## At5g11500 (Coiled-coil protein) in Arabidopsis thaliana [AT5G11500]

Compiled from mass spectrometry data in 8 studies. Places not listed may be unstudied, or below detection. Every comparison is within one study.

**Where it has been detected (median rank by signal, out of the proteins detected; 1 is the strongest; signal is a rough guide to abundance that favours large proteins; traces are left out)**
  whole plant: rank 4300 of 10000 (1 study)
  seed: rank 3900 of 7800 (1 study)
  seedling: rank 3900 of 6300 (3 studies, 2700 to 4200)

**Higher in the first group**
  nitrogen starvation vs control with nitrogen, in atg5 knockout, in Arabidopsis thaliana plants: 2.1× (n=4)
  nitrogen starvation vs control with nitrogen, in atg7 knockout, in Arabidopsis thaliana plants: 3.2× (n=4)

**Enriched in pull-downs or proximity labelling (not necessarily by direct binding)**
  GBPL3-TurboID-3HA pull-down vs wild-type control pull-down, in streptavidin pull-downs from biotin-treated 7-day-old Arabidopsis thaliana seedlings: quantified only in GBPL3 bait (n=2)
  PNET1-TurboID pull-down vs wild type, in streptavidin pull-downs of biotinylated proteins from 4-day-old Arabidopsis thaliana seedlings: quantified only in PNET1-TurboID (n=2)